Title: cusA – Cation efflux system protein CusA, Escherichia coli

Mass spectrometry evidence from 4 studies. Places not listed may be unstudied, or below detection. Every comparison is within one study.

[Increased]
- hfq deletion vs wild type [Escherichia coli K-12 MG1655 cells grown in Gutnick minimal medium and nitrogen-starved for 24 h]: 2-fold (n=3)

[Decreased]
- editing-deficient IleRS vs wild-type IleRS, both with clpB deletion and valine added [Escherichia coli K-12 cells]: 2.9-fold (n=4)
- editing-deficient IleRS vs wild-type IleRS, both with clpB deletion and norvaline added [Escherichia coli K-12 cells]: 7.1-fold (n=4)
- norvaline added vs no addition, editing-deficient IleRS with clpB deletion [Escherichia coli K-12 cells]: 6.2-fold (n=4)
- valine added vs no addition, editing-deficient IleRS [Escherichia coli K-12 cells]: 3-fold (n=4)
- norvaline added vs no addition, editing-deficient IleRS [Escherichia coli K-12 cells]: 4.1-fold (n=4)
- fur ryhB double deletion vs wild type, aerobic growth [uropathogenic Escherichia coli CFT073 cells grown in MOPS glucose minimal medium]: 17-fold (n=3)
- aerobic vs anaerobic growth, wild type [uropathogenic Escherichia coli CFT073 cells grown in MOPS glucose minimal medium]: 23-fold (n=3)
- aerobic vs anaerobic growth, wild type [Escherichia coli K-12 MG1655 cells grown in MOPS glucose minimal medium]: 34-fold (n=3)
- argR deletion vs wild type, both in glucose plus L-arginine [Escherichia coli BW25113 cells grown in M9 minimal medium]: 3.6-fold (n=3)
- glucose plus casamino acids vs glucose only, argR deletion [Escherichia coli BW25113 cells grown in M9 minimal medium]: quantified only in argR glucose (n=3)